Title: Polar metabolites of parental mouse 4T1 breast cancer cells, positive ion mode

4T1 is a mouse mammary carcinoma line that metastasizes widely in BALB/c mice but rarely colonizes skeletal muscle. Parental cells were grown in culture for two days, washed, scraped, and extracted in cold methanol, acetonitrile and water at a fixed cell number. The extracts were then profiled by liquid chromatography–mass spectrometry in positive ion mode.

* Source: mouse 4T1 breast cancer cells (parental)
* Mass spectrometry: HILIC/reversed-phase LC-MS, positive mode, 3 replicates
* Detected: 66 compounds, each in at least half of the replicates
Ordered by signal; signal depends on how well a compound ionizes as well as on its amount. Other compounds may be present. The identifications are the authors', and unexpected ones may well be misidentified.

molecule,found in
Hypoxanthine,3/3
Leucine,3/3
Spermidine,3/3
Isoleucine,3/3
Nicotinamide,3/3
Phenylalanine,3/3
Guanine,3/3
Valine,3/3
Tyrosine,3/3
Betaine,3/3
Creatine,3/3
Inosine,3/3
Methionine,3/3
Tryptophan,3/3
Cytidine,3/3
Guanosine,3/3
Glycine,3/3
Adenosine,3/3
Spermine,3/3
Uracil,3/3
Carnitine,3/3
Proline,3/3
Cytosine,3/3
Glutamic acid,3/3
CAR 2:0,3/3
CAR 4:0,3/3
CAR 5:0,3/3
Lysine,3/3
Adenine,3/3
Cysteinylglycine,3/3
Alanine,3/3
S-Adenosylhomocysteine,3/3
Putrescine,3/3
Arginine,3/3
gamma-Glutamylcysteine,3/3
5'-Methylthioadenosine,3/3
N1-Acetylspermidine,3/3
Taurine,3/3
Threonine,3/3
Histidine,3/3
Aspartic acid,3/3
Ornithine,3/3
Xanthine,3/3
Thymine,3/3
CAR 6:0,3/3
Dimethylglycine,3/3
Serine,3/3
"5,6-Dihydrothymine",3/3
Methionine sulfoxide,3/3
cAMP,3/3
gamma-Glutamyl-gamma-aminobutyric acid,3/3
N-Acetylneuraminic acid,3/3
Pyridoxal,3/3
S-Adenosylmethionine,3/3
gamma-Glutamylalanine,3/3
N-Methylethanolamine phosphate,3/3
Cysteine,3/3
Glucosamine,3/3
Folic acid,3/3
Asparagine,3/3
CAR 3:0;DC,3/3
ADMA,3/3
Kynurenine,3/3
Hypotaurine,2/3
Xanthosine,3/3
Homocysteine,3/3

Purine bases and nucleosides (hypoxanthine, guanine, inosine) rank near the top alongside essential amino acids such as leucine, isoleucine and phenylalanine, much of which probably comes from the culture medium. Polyamines are prominent, with spermidine well above spermine and putrescine.